PF3D7_1218200 Symplekin C-terminal domain-containing protein in Plasmodium falciparum [Q8I5M6]

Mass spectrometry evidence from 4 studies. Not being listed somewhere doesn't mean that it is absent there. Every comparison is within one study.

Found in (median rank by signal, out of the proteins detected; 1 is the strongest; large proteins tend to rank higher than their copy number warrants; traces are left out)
- asexual blood stage (Plasmodium falciparum with Homo sapiens)	no. 1600 of 5900 (1 study)
- cultured cells	no. 1400 of 3800 (2 studies, 1100 to 1700)
- gametocytes	no. 1500 of 4300 (1 study)
- cultured cells (Plasmodium falciparum with Homo sapiens)	no. 1400 of 2600 (1 study)